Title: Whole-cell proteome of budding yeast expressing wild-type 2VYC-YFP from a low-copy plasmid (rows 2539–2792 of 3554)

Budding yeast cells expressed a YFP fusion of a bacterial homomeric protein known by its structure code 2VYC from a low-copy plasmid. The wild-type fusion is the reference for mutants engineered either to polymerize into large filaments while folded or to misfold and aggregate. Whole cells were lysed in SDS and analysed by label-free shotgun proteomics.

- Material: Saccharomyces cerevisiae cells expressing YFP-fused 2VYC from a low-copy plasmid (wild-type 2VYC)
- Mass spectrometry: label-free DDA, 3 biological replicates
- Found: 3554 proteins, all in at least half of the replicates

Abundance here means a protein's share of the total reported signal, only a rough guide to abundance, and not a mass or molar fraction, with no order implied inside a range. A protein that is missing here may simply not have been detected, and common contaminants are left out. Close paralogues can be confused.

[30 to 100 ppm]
ALG1 (Chitobiosyldiphosphodolichol beta-mannosyltransferase); ARA2 (D-arabinose 1-dehydrogenase); ARL3 (ADP-ribosylation factor-like protein 3); BNI4 (Protein BNI4); BTS1 (Geranylgeranyl pyrophosphate synthase BTS1); BUL1 (Ubiquitin ligase-binding protein BUL1); CHS1 (Chitin synthase 1); DAM1 (DASH complex subunit DAM1); DBF2 (Cell cycle protein kinase DBF2); DCD1 (Deoxycytidylate deaminase); DEP1 (Transcriptional regulatory protein DEP1); DIA4 (Serine--tRNA ligase, mitochondrial); DPH1 (2-(3-amino-3-carboxypropyl)histidine synthase subunit 1).
FKH1 (Fork head protein homolog 1); FYV6 (Protein FYV6); GIS4 (Protein GIS4); HER2 (Glutamyl-tRNA(Gln) amidotransferase subunit A, mitochondrial); HST2 (NAD-dependent protein deacetylase HST2); HTL1 (High temperature lethal protein 1); IES4 (Ino eighty subunit 4); IKI1 (Elongator complex protein 5); MAD2 (Mitotic spindle checkpoint component MAD2); MAF1 (Repressor of RNA polymerase III transcription MAF1); MIC10 (MICOS complex subunit MIC10); MOB2 (CBK1 kinase activator protein MOB2); MRPL31 (Large ribosomal subunit protein mL60).
MUK1 (Protein MUK1); NCE102 (Non-classical export protein 2); PBP2 (PAB1-binding protein 2); PDP3 (NuA3 HAT complex component PDP3); PEX30 (Peroxisomal membrane protein PEX30); PHO90 (Low-affinity phosphate transporter PHO90); PSK2 (Serine/threonine-protein kinase PSK2); PSR2 (Probable phosphatase PSR2); PTP1 (Tyrosine-protein phosphatase 1); PXP1 (2-hydroxyacyl-CoA lyase); RAF1 (Trans-acting factor D); ROX3 (Mediator of RNA polymerase II transcription subunit 19); RPC10 (DNA-directed RNA polymerases I, II, and III subunit RPABC4).
RPC11 (DNA-directed RNA polymerase III subunit RPC10); RSM10 (Small ribosomal subunit protein uS10m); RSM18 (Small ribosomal subunit protein bS18m); RTT10 (tRNA (34-2'-O)-methyltransferase regulator RTT10); SDH7 (Succinate dehydrogenase assembly factor 3, mitochondrial); SHQ1 (Protein SHQ1); SOK1 (Protein SOK1); SPT4 (Transcription elongation factor SPT4); SSM4 (ERAD-associated E3 ubiquitin-protein ligase DOA10); STE18 (Guanine nucleotide-binding protein subunit gamma); STT3 (Dolichyl-diphosphooligosaccharide--protein glycosyltransferase subunit STT3); SWC4 (SWR1-complex protein 4); THI6 (Thiamine biosynthetic bifunctional enzyme).
TIM21 (Mitochondrial import inner membrane translocase subunit TIM21); TRE1 (Uncharacterized protein TRE1); TRM11 (tRNA (guanine(10)-N(2))-methyltransferase); TRS85 (Trafficking protein particle complex III-specific subunit 85); YBP1 (YAP1-binding protein 1); YCR087C-A (UPF0743 protein YCR087C-A); YLR126C (Putative glutamine amidotransferase YLR126C); YLR363W-A (Uncharacterized protein YLR363W-A); YMR087W (Probable ADP-ribose 1''-phosphate phosphatase YML087W).

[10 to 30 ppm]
AAC3 (ADP,ATP carrier protein 3); ADH5 (Alcohol dehydrogenase 5); AIM46 (Altered inheritance of mitochondria protein 46, mitochondrial); APA2 (Diadenosine 5',5'''-P1,P4-tetraphosphate phosphorylase 2); ARG3 (Ornithine carbamoyltransferase); ATE1 (Arginyl-tRNA--protein transferase 1); ATG11 (Autophagy-related protein 11); ATP15 (ATP synthase subunit epsilon, mitochondrial); BIO3 (Adenosylmethionine-8-amino-7-oxononanoate aminotransferase); BIO4 (Dethiobiotin synthetase).
BPT1 (Bile pigment transporter 1); BSP1 (F-actin capping regulator BSP1); BUD13 (Pre-mRNA-splicing factor CWC26); BUD2 (Inhibitory regulator protein BUD2/CLA2); CAB5 (Dephospho-CoA kinase CAB5); CBK1 (Serine/threonine-protein kinase CBK1); CBP4 (Assembly factor CBP4); CDC16 (Anaphase-promoting complex subunit CDC16); COG2 (Conserved oligomeric Golgi complex subunit 2); COQ4 (Ubiquinone biosynthesis protein COQ4, mitochondrial).
CPR4 (Peptidyl-prolyl cis-trans isomerase CPR4); CPR8 (Peptidyl-prolyl cis-trans isomerase CYP8); CSA1 (CDC5 pindle pole body anchor protein 1); CTF8 (Chromosome transmission fidelity protein 8); CUE4 (CUE domain-containing protein CUE4); CWC15 (Pre-mRNA-splicing factor CWC15); CWC21 (Pre-mRNA-splicing factor CWC21); CWC25 (Pre-mRNA-splicing factor CWC25); CWH43 (Protein CWH43); CYC1 (Cytochrome c isoform 1).
DAS2 (Putative uridine kinase DAS2); DBP7 (ATP-dependent RNA helicase DBP7); DHR2 (Probable ATP-dependent RNA helicase DHR2); DUG3 (Probable glutamine amidotransferase DUG3); ECM10 (Heat shock protein SSC3, mitochondrial); ECM21 (Protein ECM21); EGH1 (Ergosteryl-beta-glucosidase); ERG4 (Delta(24(24(1)))-sterol reductase ERG4); ERP4 (Protein ERP4); FMP16 (Protein FMP16, mitochondrial).
FMP32 (Protein FMP32, mitochondrial); FZO1 (Mitofusin FZO1); GFD1 (mRNA transport factor GFD1); GPI8 (GPI-anchor transamidase); GPT2 (Glycerol-3-phosphate O-acyltransferase 2); GTR1 (GTP-binding protein GTR1); GTT3 (Glutathione transferase 3); GYP7 (GTPase-activating protein GYP7); HEH2 (Inner nuclear membrane protein HEH2); HER1 (HMG2-induced ER-remodeling protein 1).
HNT2 (Bis(5'-adenosyl)-triphosphatase); HPC2 (Histone promoter control protein 2); IES2 (Ino eighty subunit 2); IES6 (Chromatin-remodeling complex subunit IES6); INP54 (Phosphatidylinositol 4,5-bisphosphate 5-phosphatase INP54); IRC22 (Increased recombination centers protein 22); IRC25 (Proteasome chaperone 3); IRC5 (Uncharacterized ATP-dependent helicase IRC5); ITT1 (E3 ubiquitin-protein ligase ITT1); KIN2 (Serine/threonine-protein kinase KIN2).
KIN28 (Serine/threonine-protein kinase KIN28); KSS1 (Mitogen-activated protein kinase KSS1); LAM5 (Membrane-anchored lipid-binding protein LAM5); LIP1 (Ceramide synthase subunit LIP1); LNP1 (Endoplasmic reticulum junction formation protein lunapark); LST8 (Target of rapamycin complex subunit LST8); LTO1 (Protein LTO1); LUC7 (Protein LUC7); MAG1 (DNA-3-methyladenine glycosylase); MCD1 (Sister chromatid cohesion protein 1).
MCD4 (GPI ethanolamine phosphate transferase 1); MDL2 (ATP-dependent permease MDL2, mitochondrial); MED2 (Mediator of RNA polymerase II transcription subunit 2); MEF2 (Ribosome-releasing factor 2, mitochondrial); MEH1 (Protein MEH1); MFB1 (Mitochondrial F-box protein MFB1); MIG1 (Regulatory protein MIG1); MKC7 (Aspartic proteinase MKC7); MKK1 (MAP kinase kinase MKK1/SSP32); MPT5 (Suppressor protein MPT5).
MRM1 (rRNA methyltransferase 1, mitochondrial); MRP20 (Large ribosomal subunit protein uL23m); MSH3 (DNA mismatch repair protein MSH3); NAF1 (H/ACA ribonucleoprotein complex non-core subunit NAF1); NAR1 (Cytosolic Fe-S cluster assembly factor NAR1); NCE103 (Carbonic anhydrase); NEO1 (Phospholipid-transporting ATPase NEO1); NIP100 (Protein NIP100); NNF1 (Kinetochore-associated protein NNF1); OCA2 (Tyrosine-protein phosphatase-like protein OCA2).
OCA4 (Protein OCA4); OST6 (Dolichyl-diphosphooligosaccharide--protein glycosyltransferase subunit OST6); PAP2 (Poly(A) RNA polymerase protein 2); PCT1 (Choline-phosphate cytidylyltransferase); PDE2 (3',5'-cyclic-nucleotide phosphodiesterase 2); PEX13 (Peroxisomal membrane protein PEX13); PIF1 (ATP-dependent DNA helicase PIF1); PNG1 (Peptide-N(4)-(N-acetyl-beta-glucosaminyl)asparagine amidase); POA1 (ADP-ribose 1''-phosphate phosphatase); POC4 (Proteasome chaperone 4).
POL31 (DNA polymerase delta small subunit); POP5 (Ribonuclease P/MRP protein subunit POP5); PPM1 (Leucine carboxyl methyltransferase 1); PPN2 (Zinc-dependent endopolyphosphatase); PRP28 (Pre-mRNA-splicing ATP-dependent RNA helicase PRP28); PRP4 (U4/U6 small nuclear ribonucleoprotein PRP4); PSR1 (Phosphatase PSR1); PXL1 (Paxillin-like protein 1); RAD33 (DNA repair protein RAD33); RBS1 (RNA-binding suppressor of PAS kinase protein 1).
RGR1 (Mediator of RNA polymerase II transcription subunit 14); RIB2 (Bifunctional protein RIB2); RKM2 (Ribosomal lysine N-methyltransferase 2); RKM3 (Ribosomal lysine N-methyltransferase 3); RNA15 (mRNA 3'-end-processing protein RNA15); RNH202 (Ribonuclease H2 subunit B); ROY1 (Non-SCF-type F-box protein ROY1); RPA14 (DNA-directed RNA polymerase I subunit RPA14); RQT4 (RQC trigger complex subunit RQT4); RTR1 (RNA polymerase II subunit B1 CTD phosphatase RTR1).
RXT3 (Transcriptional regulatory protein RXT3); SAM35 (Sorting assembly machinery 35 kDa subunit); SDC1 (COMPASS component SDC1); SEC12 (Guanine nucleotide-exchange factor SEC12); SET3 (SET domain-containing protein 3); SET5 (Histone-lysine N-methyltransferase SET5); SHE4 (SWI5-dependent HO expression protein 4); SLU7 (Pre-mRNA-splicing factor SLU7); SMC2 (Structural maintenance of chromosomes protein 2); SMC6 (Structural maintenance of chromosomes protein 6).
SMF3 (Iron transporter SMF3); SMK1 (Sporulation-specific mitogen-activated protein kinase SMK1); SNN1 (Biogenesis of lysosome-related organelles complex 1 subunit SNN1); SOG2 (Leucine-rich repeat-containing protein SOG2); SPC25 (Kinetochore protein SPC25); SPL2 (Putative cyclin-dependent kinase inhibitor SPL2); SPT3 (SAGA complex subunit SPT3); STE3 (Pheromone a factor receptor); STE50 (Protein STE50); STR2 (Cystathionine gamma-synthase).
SUR7 (Protein SUR7); SVP26 (Protein SVP26); SYF2 (Pre-mRNA-splicing factor SYF2); SYN8 (Syntaxin-8); TAF3 (Transcription initiation factor TFIID subunit 3); TAH18 (NADPH-dependent diflavin oxidoreductase 1); TES1 (Peroxisomal acyl-coenzyme A thioester hydrolase 1); TGL1 (Sterol esterase TGL1); TGL3 (Triacylglycerol lipase 3); TGL4 (Triacylglycerol lipase 4).
TIP41 (Type 2A phosphatase activator TIP41); TLG1 (t-SNARE affecting a late Golgi compartment protein 1); TMC1 (AN1-type zinc finger protein TMC1); TPT1 (tRNA 2'-phosphotransferase); TRM13 (tRNA:m(4)X modification enzyme TRM13); TRX3 (Thioredoxin-3, mitochondrial); TSC13 (Very-long-chain enoyl-CoA reductase); TSC3 (Serine palmitoyltransferase-regulating protein TSC3); USA1 (U1 SNP1-associating protein 1); USE1 (Protein transport protein USE1).
VAM3 (Syntaxin VAM3); VAM7 (Vacuolar morphogenesis protein 7); VID22 (Vacuolar import and degradation protein 22); VMA3 (V-type proton ATPase subunit c); VMS1 (tRNA endonuclease VMS1); VPS15 (Serine/threonine-protein kinase VPS15); VPS25 (Vacuolar protein-sorting-associated protein 25); VPS3 (Vacuolar protein sorting-associated protein 3); VPS30 (Vacuolar protein sorting-associated protein 30); VPS36 (Vacuolar protein-sorting-associated protein 36).
VPS41 (Vacuolar protein sorting-associated protein 41); VPS51 (Vacuolar protein sorting-associated protein 51); VSB1 (Vacuolar basic amino acid transporter VSB1); VTS1 (RNA-binding protein VTS1); YAF9 (Protein AF-9 homolog); YAP3 (AP-1-like transcription factor YAP3); YBR197C (Uncharacterized protein YBR197C); YDR239C (Uncharacterized protein YDR239C); YDR514C (Uncharacterized protein YDR514C); YER079W (Uncharacterized protein YER079W).
YFH1 (Frataxin homolog, mitochondrial); YGL140C (Uncharacterized membrane protein YGL140C); YJL049W (Uncharacterized protein YJL049W); YJR011C (Uncharacterized protein YJR011C); YJR085C (TMEM14 protein homolog YJR085C); YKL023W (Uncharacterized protein YKL023W); YMC2 (Carrier protein YMC2, mitochondrial); YOR020W-A (Uncharacterized protein YOR020W-A); YOR289W (Uncharacterized protein YOR289W); YPI1 (Type 1 phosphatases regulator YPI1).
YPR010C-A (UPF0495 protein YPR010C-A); YPR089W (Dilute domain-containing protein YPR089W); ZRC1 (Vacuolar zinc transporter ZRC1).